# BP0398 (Membrane protein), Bordetella pertussis

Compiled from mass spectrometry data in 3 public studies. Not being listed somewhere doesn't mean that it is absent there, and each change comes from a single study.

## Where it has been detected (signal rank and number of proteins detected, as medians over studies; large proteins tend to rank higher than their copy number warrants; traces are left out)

  cultured cells  #1300 of 2300 (1 study)

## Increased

  Bordetella pertussis Tohama I cultured in Steiner-Scholte medium | hfq deletion vs wild type, both in iron-replete medium | quantified only in hfq mutant iron-replete (n=4)

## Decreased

  Bordetella pertussis Tohama I cultured in Steiner-Scholte medium | iron-depleted vs iron-replete medium, hfq mutant | quantified only in hfq mutant iron-replete (n=4)
  Bordetella pertussis Tohama I cells from batch bioreactor cultures in chemically defined Stainer-Scholte-derived medium | 18 h 45 min vs 12 h of batch culture | 1.5-fold (n=3)
  Bordetella pertussis Tohama I cells grown in Stainer-Scholte medium | 50 mM MgSO4 modulating conditions vs non-modulating conditions, in wild type | 11-fold (n=5)